Title: IFT140 C663W versus wild-type IFT140 interactome in human HEK293 cells

IFT140 is part of intraflagellar transport complex A (IFT-A), required to move cargo from the ciliary tip back toward the cell body. Tagged IFT140 carrying the disease-associated C663W substitution was compared with tagged wild-type IFT140. Both were purified on Strep-Tactin beads from stably expressing HEK293 cells.

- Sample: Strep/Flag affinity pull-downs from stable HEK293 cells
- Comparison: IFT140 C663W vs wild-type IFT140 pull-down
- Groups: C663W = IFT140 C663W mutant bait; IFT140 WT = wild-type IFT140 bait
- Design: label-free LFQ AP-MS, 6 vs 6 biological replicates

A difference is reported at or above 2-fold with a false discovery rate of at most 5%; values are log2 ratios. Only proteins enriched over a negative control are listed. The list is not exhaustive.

Of 2852 proteins compared, 1 was higher and 4 lower in “C663W” than in “IFT140 WT”.

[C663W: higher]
gene	accession	log2_fold_change	same_direction_in
IFT140	Q96RY7	+1.5	6/6

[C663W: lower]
gene	accession	log2_fold_change	same_direction_in
WDR35	Q9P2L0	-4.1	6/6
WDR19	Q8NEZ3	-3.8	6/6
IFT122	Q9HBG6	-3.0	6/6
TTC21B	Q7Z4L5	-2.3	6/6

More bait is recovered in the C663W purifications, yet four other IFT-A subunits are strongly depleted. WDR35 and WDR19 fall most, with smaller losses for IFT122 and TTC21B. That pattern argues for a genuine loss of IFT-A binding rather than less bait.